## pitA (L-methionine sulfoximine/L-methionine sulfone acetyltransferase), Pseudomonas aeruginosa

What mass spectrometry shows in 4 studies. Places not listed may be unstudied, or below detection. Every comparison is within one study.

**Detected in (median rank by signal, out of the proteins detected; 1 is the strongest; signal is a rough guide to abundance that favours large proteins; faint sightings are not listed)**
- cultured cells | rank 2100 of 4100 (3 studies, 2000 to 2500)

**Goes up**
- nutrient-replete growth vs 48 h nitrogen starvation, in Pseudomonas aeruginosa UCBPP-PA14 cells in MOPS minimal medium: 2.1× (n=4)

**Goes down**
- oxaborole-resistant mutant 10 vs wild type, in Pseudomonas aeruginosa cultured in LB medium to early stationary phase: 3× (n=4)
- oxaborole-resistant mutant 11 vs wild type, in Pseudomonas aeruginosa cultured in LB medium to early stationary phase: 2.4× (n=4)